# Proteome of whole Arabidopsis thaliana Col-0 seedlings (rows 1–315 of 5358)

Whole wild-type Col-0 seedlings of the model plant Arabidopsis thaliana were grown on half-strength MS agar under long days and harvested for proteomics. Proteins were extracted in hot SDS buffer, digested with trypsin and measured label-free by data-independent acquisition with FAIMS ion-mobility separation at three compensation voltages. The run was part of a method evaluation of short-gradient acquisition settings.

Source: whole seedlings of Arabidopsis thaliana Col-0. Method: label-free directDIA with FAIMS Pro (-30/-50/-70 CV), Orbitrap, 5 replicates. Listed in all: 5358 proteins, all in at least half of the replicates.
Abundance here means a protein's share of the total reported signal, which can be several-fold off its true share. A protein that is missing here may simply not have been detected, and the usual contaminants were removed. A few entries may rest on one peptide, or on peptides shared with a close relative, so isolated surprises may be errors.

1. rbcL Ribulose bisphosphate carboxylase large chain  47000 ppm
2. LHCB1.3 Chlorophyll a-b binding protein 1, chloroplastic  34000 ppm
3. RBCS-3B/RBCS-2B Ribulose bisphosphate carboxylase small subunit 3B, chloroplastic  21000 ppm
4. PSBO2 Oxygen-evolving enhancer protein 1-2, chloroplastic  20000 ppm
5. RBCS-1A Ribulose bisphosphate carboxylase small subunit 1A, chloroplastic  17000 ppm
6. psbC Photosystem II CP43 reaction center protein  14000 ppm
7. psbD Photosystem II D2 protein  12000 ppm
8. RCA Ribulose bisphosphate carboxylase/oxygenase activase, chloroplastic  11000 ppm
9. DOX1 Alpha-dioxygenase 1  8800 ppm
10. psaA Photosystem I P700 chlorophyll a apoprotein A1  7400 ppm
11. AT2G34430.1 light-harvesting chlorophyll-protein complex II subunit B1  7300 ppm
12. psaD1 Photosystem I reaction center subunit II-1, chloroplastic  7300 ppm
13. AT1G07920 GTP binding Elongation factor Tu family protein  7000 ppm
14. psbF Cytochrome b559 subunit beta  6900 ppm
15. BCA1 Beta carbonic anhydrase 1, chloroplastic  6800 ppm
16. atpB ATP synthase subunit beta, chloroplastic  6700 ppm
17. GAPA2 Glyceraldehyde-3-phosphate dehydrogenase GAPA2, chloroplastic  6600 ppm
18. PSAF Photosystem I reaction center subunit III, chloroplastic  6100 ppm
19. FBA1 Fructose-bisphosphate aldolase 1, chloroplastic  5600 ppm
20. At1g56190 Phosphoglycerate kinase 2, chloroplastic  5400 ppm
21. PSBP1 Oxygen-evolving enhancer protein 2-1, chloroplastic  5400 ppm
22. LHCB2.2 Chlorophyll a-b binding protein 2.2, chloroplastic  5300 ppm
23. PSAN Photosystem I reaction center subunit N, chloroplastic  5300 ppm
24. LHCB5 Chlorophyll a-b binding protein CP26, chloroplastic  5100 ppm
25. GAPC2 Glyceraldehyde-3-phosphate dehydrogenase GAPC2, cytosolic  5100 ppm
26. petA Cytochrome f  5000 ppm
27. LHCB4.1 Chlorophyll a-b binding protein CP29.1, chloroplastic  4900 ppm
28. psbB Photosystem II CP47 reaction center protein  4800 ppm
29. PSBS Photosystem II 22 kDa protein, chloroplastic  4500 ppm
30. PSAK Photosystem I reaction center subunit psaK, chloroplastic  4500 ppm
31. atpA ATP synthase subunit alpha, chloroplastic  4300 ppm
32. LHCB4.2 Chlorophyll a-b binding protein CP29.2, chloroplastic  4200 ppm
33. GLN2 Glutamine synthetase, chloroplastic/mitochondrial  4000 ppm
34. TGG2 Myrosinase 2  3800 ppm
35. PGK1 Phosphoglycerate kinase 1, chloroplastic  3700 ppm
36. PSBQ1 Oxygen-evolving enhancer protein 3-1, chloroplastic  3600 ppm
37. RBCS-1B Ribulose bisphosphate carboxylase small subunit 1B, chloroplastic  3300 ppm
38. GLO1 Glycolate oxidase 1  3200 ppm
39. At2g38810 Probable histone H2A variant 2  3000 ppm
40. psbA Photosystem II protein D1  3000 ppm
41. LOS1 Elongation factor 2  3000 ppm
42. AT1G15820.1 light harvesting complex photosystem II subunit 6  3000 ppm
43. RBG8 Glycine-rich RNA-binding protein 8  2900 ppm
44. GLO2 Glycolate oxidase 2  2900 ppm
45. At3g55800 Sedoheptulose-1,7-bisphosphatase, chloroplastic  2900 ppm
46. AT1G04820 tubulin alpha-4 chain  2800 ppm
47. MS1 5-methyltetrahydropteroyltriglutamate--homocysteine methyltransferase 1  2800 ppm
48. HSP70-6 Heat shock 70 kDa protein 6, chloroplastic  2500 ppm
49. TKL-1 Transketolase-1, chloroplastic  2500 ppm
50. CPN20 20 kDa chaperonin, chloroplastic  2400 ppm
51. GAPA1 Glyceraldehyde-3-phosphate dehydrogenase GAPA1, chloroplastic  2400 ppm
52. LHCA4 Chlorophyll a-b binding protein 4, chloroplastic  2300 ppm
53. PSAL Photosystem I reaction center subunit XI, chloroplastic  2300 ppm
54. PRXIIE Peroxiredoxin-2E, chloroplastic  2300 ppm
55. CAT2 Catalase-2  2200 ppm
56. psbE Cytochrome b559 subunit alpha  2200 ppm
57. BGLU23 Beta-glucosidase 23  2100 ppm
58. RPL18C Large ribosomal subunit protein eL18x  2100 ppm
59. RPS16B Small ribosomal subunit protein uS9y  2100 ppm
60. HSP70-1 Heat shock 70 kDa protein 1  2100 ppm
61. RPL9B Large ribosomal subunit protein uL6z/uL6y  2000 ppm
62. AT5G46870.1 RNA-binding (RRM/RBD/RNP motifs) family protein  2000 ppm
63. CSP41B Chloroplast stem-loop binding protein of 41 kDa b, chloroplastic  1900 ppm
64. psaB Photosystem I P700 chlorophyll a apoprotein A2  1900 ppm
65. TL29 Thylakoid lumenal 29 kDa protein, chloroplastic  1900 ppm
66. AGT1 Serine--glyoxylate aminotransferase  1900 ppm
67. At2g28720 Histone H2B.3  1900 ppm
68. petB Cytochrome b6  1800 ppm
69. RPS13A Small ribosomal subunit protein uS15z  1800 ppm
70. CYP20-3 Peptidyl-prolyl cis-trans isomerase CYP20-3, chloroplastic  1800 ppm
71. SHM1 Serine hydroxymethyltransferase 1, mitochondrial  1800 ppm
72. RPS4A/RPS4B Small ribosomal subunit protein eS4z  1700 ppm
73. TCTP1 Translationally-controlled tumor protein 1  1700 ppm
74. RPS6A Small ribosomal subunit protein eS6z  1700 ppm
75. NIT1 Nitrilase 1  1700 ppm
76. CAS Calcium sensing receptor, chloroplastic  1700 ppm
77. ACT8/ACT2 Actin-8  1700 ppm
78. RPS18A Small ribosomal subunit protein uS13z/uS13y/uS13x  1700 ppm
79. ATPD ATP synthase subunit delta, chloroplastic  1700 ppm
80. CAT3 Catalase-3  1700 ppm
81. GDCST Aminomethyltransferase, mitochondrial  1600 ppm
82. ATPC1 ATP synthase gamma chain 1, chloroplastic  1600 ppm
83. PSBQ2 Oxygen-evolving enhancer protein 3-2, chloroplastic  1600 ppm
84. LTP1 Non-specific lipid-transfer protein 1  1600 ppm
85. ESM1 GDSL esterase/lipase ESM1  1600 ppm
86. CPN60A1 Chaperonin 60 subunit alpha 1, chloroplastic  1600 ppm
87. LHCB3 Chlorophyll a-b binding protein 3, chloroplastic  1600 ppm
88. BAS1 2-Cys peroxiredoxin BAS1, chloroplastic  1600 ppm
89. LHCA3 Photosystem I chlorophyll a/b-binding protein 3-1, chloroplastic  1600 ppm
90. At1g32060 Phosphoribulokinase, chloroplastic  1500 ppm
91. AAC1 ADP,ATP carrier protein 1, mitochondrial  1500 ppm
92. GSTF3 Glutathione S-transferase F3  1500 ppm
93. GLU1 Ferredoxin-dependent glutamate synthase 1, chloroplastic/mitochondrial  1500 ppm
94. RPL18AB Large ribosomal subunit protein eL20y  1500 ppm
95. BCA2 Beta carbonic anhydrase 2, chloroplastic  1500 ppm
96. VHA-A V-type proton ATPase catalytic subunit A  1500 ppm
97. GSTF10 Glutathione S-transferase F10  1500 ppm
98. MPT3 Mitochondrial phosphate carrier protein 3, mitochondrial  1500 ppm
99. ELF5A-2 Eukaryotic translation initiation factor 5A-2  1400 ppm
100. TUFA Elongation factor Tu, chloroplastic  1400 ppm
101. GRF4 14-3-3-like protein GF14 phi  1400 ppm
102. GRF6 14-3-3-like protein G-BOX factor 14 lambda  1400 ppm
103. MLP329 MLP-like protein 329  1400 ppm
104. MLP34 MLP-like protein 34  1400 ppm
105. FBA8 Fructose-bisphosphate aldolase 8, cytosolic  1300 ppm
106. GSTU19 Glutathione S-transferase U19  1300 ppm
107. TGG1 Myrosinase 1  1300 ppm
108. APX1 L-ascorbate peroxidase 1, cytosolic  1300 ppm
109. GSTF9 Glutathione S-transferase F9  1300 ppm
110. RPL11 Large ribosomal subunit protein uL11c  1300 ppm
111. ENODL2 Early nodulin-like protein 2  1300 ppm
112. EIF4A1 Eukaryotic initiation factor 4A-1  1300 ppm
113. HPR Glycerate dehydrogenase HPR, peroxisomal  1300 ppm
114. RPL9 Large ribosomal subunit protein bL9c  1200 ppm
115. RAN1 GTP-binding nuclear protein Ran-1  1200 ppm
116. RPL7B Large ribosomal subunit protein uL30y  1200 ppm
117. rps7-A Small ribosomal subunit protein uS7cz/uS7cy  1200 ppm
118. RPL12A/RPL12C Large ribosomal subunit protein bL12cz  1200 ppm
119. PSAE1 Photosystem I reaction center subunit IV A, chloroplastic  1200 ppm
120. AAC2 ADP,ATP carrier protein 2, mitochondrial  1200 ppm
121. RPL11A/RPL11B Large ribosomal subunit protein uL5z  1200 ppm
122. RPS8A Small ribosomal subunit protein eS8z  1200 ppm
123. RPS15AA Small ribosomal subunit protein uS8z/uS8w  1200 ppm
124. PLAT2 PLAT domain-containing protein 2  1200 ppm
125. LFNR2 Ferredoxin--NADP reductase, leaf isozyme 2, chloroplastic  1200 ppm
126. MDH1 Malate dehydrogenase 1, cytoplasmic  1200 ppm
127. RPL27B Large ribosomal subunit protein eL27y  1200 ppm
128. GAPB Glyceraldehyde-3-phosphate dehydrogenase GAPB, chloroplastic  1200 ppm
129. SPT6 Transcription elongation factor SPT6 homolog  1100 ppm
130. At2g21870 Probable ATP synthase 24 kDa subunit, mitochondrial  1100 ppm
131. rps4 Small ribosomal subunit protein uS4c  1100 ppm
132. ACT11 Actin-11  1100 ppm
133. At5g08670/At5g08680/At5g08690 ATP synthase subunit beta-1, mitochondrial  1100 ppm
134. RPL5 Large ribosomal subunit protein uL5c  1100 ppm
135. psaC Photosystem I iron-sulfur center  1100 ppm
136. TUBB8 Tubulin beta-8 chain  1100 ppm
137. LOX2 Lipoxygenase 2, chloroplastic  1100 ppm
138. CP31A 31 kDa ribonucleoprotein, chloroplastic  1100 ppm
139. FLA8 Fasciclin-like arabinogalactan protein 8  1100 ppm
140. PMDH2 Malate dehydrogenase 2, peroxisomal  1100 ppm
141. AT5G26850 AT5G26850 protein  1100 ppm
142. ENO2 Bifunctional enolase 2/transcriptional activator  1100 ppm
143. GGAT1 Glutamate--glyoxylate aminotransferase 1  1100 ppm
144. RPS5B Small ribosomal subunit protein uS7y  1100 ppm
145. MLP328 MLP-like protein 328  1100 ppm
146. RALF23/RALFL33 Rapid alkalinization factor 23  1100 ppm
147. FBA2 Fructose-bisphosphate aldolase 2, chloroplastic  1100 ppm
148. TIM Triosephosphate isomerase, chloroplastic  1000 ppm
149. CLPC2 Chaperone protein ClpC2, chloroplastic  1000 ppm
150. HSP90-4 Heat shock protein 90-4  1000 ppm
151. VHA-B3 V-type proton ATPase subunit B3  1000 ppm
152. RPS3A Small ribosomal subunit protein uS3z  1000 ppm
153. GSTF6 Glutathione S-transferase F6  1000 ppm
154. RPL23AA/RPL23AB Large ribosomal subunit protein uL23z  1000 ppm
155. rps3 Small ribosomal subunit protein uS3c  1000 ppm
156. CSP41A Chloroplast stem-loop binding protein of 41 kDa a, chloroplastic  1000 ppm
157. RPS1 Small ribosomal subunit protein bS1c  1000 ppm
158. PETs Polyprotein of EF-Ts, chloroplastic  1000 ppm
159. ADH2 Alcohol dehydrogenase class-3  1000 ppm
160. PLDALPHA2 Phospholipase D alpha 2  1000 ppm
161. RBG7 Glycine-rich RNA-binding protein 7  1000 ppm
162. RPL3A Large ribosomal subunit protein uL3c  1000 ppm
163. petC Cytochrome b6-f complex iron-sulfur subunit, chloroplastic  990 ppm
164. AT5G44020.1 HAD superfamily%2C subfamily IIIB acid phosphatase  990 ppm
165. RPL4A Large ribosomal subunit protein uL4z  990 ppm
166. SAHH1 Adenosylhomocysteinase 1  980 ppm
167. ACO3 Aconitate hydratase 3, mitochondrial  980 ppm
168. RPS9B Small ribosomal subunit protein uS4z  960 ppm
169. RPI3 Probable ribose-5-phosphate isomerase 3, chloroplastic  960 ppm
170. RPL27 Large ribosomal subunit protein bL27c  960 ppm
171. ANN1 Annexin D1  950 ppm
172. ARP1 Large ribosomal subunit protein uL3z  950 ppm
173. PGK3 Phosphoglycerate kinase 3, cytosolic  940 ppm
174. RPL21 Large ribosomal subunit protein bL21c  940 ppm
175. TUBB9 Tubulin beta-9 chain  940 ppm
176. FD2 Ferredoxin-2, chloroplastic  940 ppm
177. RPS7A Small ribosomal subunit protein eS7z  930 ppm
178. RPL22B Large ribosomal subunit protein eL22z  930 ppm
179. GRF9 14-3-3-like protein GF14 mu  920 ppm
180. AT3G63160.1 outer envelope membrane protein  920 ppm
181. CPN60B1 Chaperonin 60 subunit beta 1, chloroplastic  920 ppm
182. MOD1 Enoyl-[acyl-carrier-protein] reductase [NADH], chloroplastic  920 ppm
183. GLDP1 Glycine dehydrogenase (decarboxylating) 1, mitochondrial  910 ppm
184. RPL13B Large ribosomal subunit protein eL13z  910 ppm
185. GLL23 Inactive GDSL esterase/lipase-like protein 23  910 ppm
186. PTAC16 Protein PLASTID TRANSCRIPTIONALLY ACTIVE 16, chloroplastic  910 ppm
187. PSBO1 Oxygen-evolving enhancer protein 1-1, chloroplastic  910 ppm
188. PBP1 PYK10-binding protein 1  910 ppm
189. At3g54400 Eukaryotic aspartyl protease family protein  900 ppm
190. VIPP1 Membrane-associated protein VIPP1, chloroplastic  880 ppm
191. CYSC1 Bifunctional L-3-cyanoalanine synthase/cysteine synthase C1, mitochondrial  880 ppm
192. RPS2A/RPS2B Small ribosomal subunit protein uS5z  870 ppm
193. HSP70-7 Heat shock 70 kDa protein 7, chloroplastic  860 ppm
194. RPL7AA Large ribosomal subunit protein eL8z  860 ppm
195. LHCA2 Photosystem I chlorophyll a/b-binding protein 2, chloroplastic  850 ppm
196. PRXQ Peroxiredoxin Q, chloroplastic  840 ppm
197. At1g53240 Malate dehydrogenase 1, mitochondrial  840 ppm
198. VDAC1 Mitochondrial outer membrane protein porin 1  840 ppm
199. RPL8A Large ribosomal subunit protein uL2z  840 ppm
200. HCF244 Protein HIGH CHLOROPHYLL FLUORESCENCE PHENOTYPE 244, chloroplastic  840 ppm
201. VHA-c2/VHA-c4 V-type proton ATPase subunit c2  830 ppm
202. AT1G03220.1 Eukaryotic aspartyl protease family protein  830 ppm
203. CFBP1 Fructose-1,6-bisphosphatase 1, chloroplastic  820 ppm
204. CPN10 10 kDa chaperonin, mitochondrial  820 ppm
205. At5g07030 Eukaryotic aspartyl protease family protein  820 ppm
206. PGDH1 D-3-phosphoglycerate dehydrogenase 1, chloroplastic  810 ppm
207. At5g19510 Elongation factor 1-beta 2  810 ppm
208. GRF10 14-3-3-like protein GF14 epsilon  810 ppm
209. AT5G11720.1 Glycosyl hydrolases family 31 protein  810 ppm
210. FTSH8 ATP-dependent zinc metalloprotease FTSH 8, chloroplastic  800 ppm
211. RPS19A Small ribosomal subunit protein eS19z  790 ppm
212. At1g70730 Probable phosphoglucomutase, cytoplasmic 2  790 ppm
213. CAC2 Biotin carboxylase, chloroplastic  790 ppm
214. At2g42770 Peroxisomal membrane 22 kDa (Mpv17/PMP22) family protein  780 ppm
215. At5g06290 2-Cys peroxiredoxin BAS1-like, chloroplastic  780 ppm
216. MLP43 MLP-like protein 43  780 ppm
217. RPS3AA Small ribosomal subunit protein eS1z  780 ppm
218. RPL10AA Large ribosomal subunit protein uL1z  770 ppm
219. ML3 MD-2-related lipid-recognition protein 3  770 ppm
220. PATL2 Patellin-2  770 ppm
221. RPS27AB/RPS27AC Ubiquitin-ribosomal protein eS31y fusion protein  770 ppm
222. TPP2 Tripeptidyl-peptidase 2  760 ppm
223. At4g10300 RmlC-like cupins superfamily protein  760 ppm
224. At1g54780 UPF0603 protein At1g54780, chloroplastic  760 ppm
225. FTSH5 ATP-dependent zinc metalloprotease FTSH 5, chloroplastic  760 ppm
226. AAC3 ADP,ATP carrier protein 3, mitochondrial  750 ppm
227. RPL12B Large ribosomal subunit protein uL11y  750 ppm
228. HEMC Porphobilinogen deaminase, chloroplastic  750 ppm
229. RPL23A Large ribosomal subunit protein uL14x/uL14z/uL14y  740 ppm
230. RH3 DEAD-box ATP-dependent RNA helicase 3, chloroplastic  730 ppm
231. CHLP Geranylgeranyl diphosphate reductase, chloroplastic  730 ppm
232. At4g23670 Polyketide cyclase/dehydrase and lipid transport superfamily protein  730 ppm
233. RPS14A Small ribosomal subunit protein uS11z  720 ppm
234. RTNLB2 Reticulon-like protein B2  720 ppm
235. NADP-ME2 NADP-dependent malic enzyme 2  720 ppm
236. GRF1 14-3-3-like protein GF14 chi  710 ppm
237. PIP2-7 Aquaporin PIP2-7  710 ppm
238. At4g32260 ATPase%2C F0 complex%2C subunit B/B'%2C bacterial/chloroplast  710 ppm
239. RPE Ribulose-5-phosphate-3-epimerase, chloroplastic  710 ppm
240. CHLI1 Magnesium-chelatase subunit ChlI-1, chloroplastic  710 ppm
241. TRX3 Thioredoxin H3  710 ppm
242. CNX1 Calnexin homolog 1  710 ppm
243. FTSH2 ATP-dependent zinc metalloprotease FTSH 2, chloroplastic  710 ppm
244. PGRL1A PGR5-like protein 1A, chloroplastic  700 ppm
245. At3g52300 ATP synthase subunit d, mitochondrial  700 ppm
246. atpE ATP synthase epsilon chain, chloroplastic  690 ppm
247. RPS10C Small ribosomal subunit protein eS10x  690 ppm
248. RPL35B Large ribosomal subunit protein uL29y  690 ppm
249. RPS24B Small ribosomal subunit protein eS24y  690 ppm
250. ALDH11A3 NADP-dependent glyceraldehyde-3-phosphate dehydrogenase  690 ppm
251. GER3 Germin-like protein subfamily 3 member 3  690 ppm
252. TIP2-1 Aquaporin TIP2-1  680 ppm
253. GSA2 Glutamate-1-semialdehyde 2,1-aminomutase 2, chloroplastic  680 ppm
254. MS2 5-methyltetrahydropteroyltriglutamate--homocysteine methyltransferase 2  680 ppm
255. PPA6 Soluble inorganic pyrophosphatase 6, chloroplastic  680 ppm
256. MDAR1 Monodehydroascorbate reductase 1, peroxisomal  680 ppm
257. CICDH Cytosolic isocitrate dehydrogenase [NADP]  680 ppm
258. CYP19-2 Peptidyl-prolyl cis-trans isomerase CYP19-2  680 ppm
259. RRF Ribosome-recycling factor, chloroplastic  670 ppm
260. PAP3 Probable plastid-lipid-associated protein 3, chloroplastic  670 ppm
261. ASP5 Aspartate aminotransferase, chloroplastic  660 ppm
262. CURT1A Protein CURVATURE THYLAKOID 1A, chloroplastic  660 ppm
263. NAI2 TSA1-like protein  660 ppm
264. RPS7C Small ribosomal subunit protein eS7x  650 ppm
265. RPS28A Small ribosomal subunit protein eS28z/eS28y  650 ppm
266. RPL7AB Large ribosomal subunit protein eL8y  650 ppm
267. At3g08740 elongation factor P (EF-P) family protein  650 ppm
268. CYP19-1 Peptidyl-prolyl cis-trans isomerase CYP19-1  650 ppm
269. RPL15 Large ribosomal subunit protein uL15c  650 ppm
270. HSP90-5 Heat shock protein 90-5, chloroplastic  650 ppm
271. DHAR1 Glutathione S-transferase DHAR1, mitochondrial  640 ppm
272. ISPG 4-hydroxy-3-methylbut-2-en-1-yl diphosphate synthase (ferredoxin), chloroplastic  640 ppm
273. At5g11420 BIIDXI-like protein At5g11420  640 ppm
274. PSAG Photosystem I reaction center subunit V, chloroplastic  630 ppm
275. CHC2 Clathrin heavy chain 2  620 ppm
276. RABA1B Ras-related protein RABA1b  620 ppm
277. THF1 Protein THYLAKOID FORMATION 1, chloroplastic  620 ppm
278. GDPDL1 Glycerophosphodiester phosphodiesterase GDPDL1  620 ppm
279. ARF1 ADP-ribosylation factor 1  620 ppm
280. BIP1 Heat shock 70 kDa protein BIP1  610 ppm
281. GSTU20 Glutathione S-transferase U20  610 ppm
282. GLL22 GDSL esterase/lipase 22  610 ppm
283. APXT L-ascorbate peroxidase T, chloroplastic  610 ppm
284. BGLU18 Beta-D-glucopyranosyl abscisate beta-glucosidase  610 ppm
285. CDSP32 Thioredoxin-like protein CDSP32, chloroplastic  610 ppm
286. VDAC2 Mitochondrial outer membrane protein porin 2  610 ppm
287. RPL6C/RPL6B Large ribosomal subunit protein eL6x  600 ppm
288. PCAP1 Plasma membrane-associated cation-binding protein 1  600 ppm
289. At3g58610 Ketol-acid reductoisomerase, chloroplastic  600 ppm
290. At3g20820 Leucine-rich repeat (LRR) family protein  600 ppm
291. RPL27C Large ribosomal subunit protein eL27x  590 ppm
292. PORB Protochlorophyllide reductase B, chloroplastic  590 ppm
293. AGP31 Non-classical arabinogalactan protein 31  580 ppm
294. RPL36C Large ribosomal subunit protein eL36x  580 ppm
295. VHA-E1 V-type proton ATPase subunit E1  580 ppm
296. RPS10B Small ribosomal subunit protein eS10y  580 ppm
297. DRT112 Plastocyanin major isoform, chloroplastic  580 ppm
298. METK4 S-adenosylmethionine synthase 4  570 ppm
299. RPL34A Large ribosomal subunit protein eL34z  560 ppm
300. NDK1 Nucleoside diphosphate kinase 1  560 ppm
301. PIP2-1 Aquaporin PIP2-1  560 ppm
302. CPEFG Elongation factor G, chloroplastic  560 ppm
303. At1g24360 3-oxoacyl-[acyl-carrier-protein] reductase, chloroplastic  560 ppm
304. AT2G10940 Bifunctional inhibitor/lipid-transfer protein/seed storage 2S albumin superfamily protein  560 ppm
305. rps2 Small ribosomal subunit protein uS2c  560 ppm
306. APS3 ATP-sulfurylase 3, chloroplastic  550 ppm
307. RACK1A Small ribosomal subunit protein RACK1z  550 ppm
308. RPL10A Large ribosomal subunit protein uL16z  550 ppm
309. FBA6 Fructose-bisphosphate aldolase 6, cytosolic  550 ppm
310. CYP18-4 Peptidyl-prolyl cis-trans isomerase CYP18-4  550 ppm
311. BGLU21 Beta-glucosidase 21  550 ppm
312. GPX1 Phospholipid hydroperoxide glutathione peroxidase 1, chloroplastic  540 ppm
313. SECA2 Protein translocase subunit SECA2, chloroplastic  540 ppm
314. RPL5A Large ribosomal subunit protein uL18z  540 ppm
315. GDI1 Guanosine nucleotide diphosphate dissociation inhibitor 1  540 ppm

The top of the list is dominated by photosynthesis: the large and small subunits of Rubisco and its activase, light-harvesting chlorophyll a/b-binding proteins, photosystem I and II core subunits, and Calvin cycle enzymes such as chloroplastic glyceraldehyde-3-phosphate dehydrogenase, aldolase and phosphoglycerate kinase. Glycolate oxidases point to active photorespiration, and the myrosinase TGG2 reflects the glucosinolate defence system typical of the mustard family. Because whole seedlings were used, root proteins are present but are diluted by the abundant green tissue.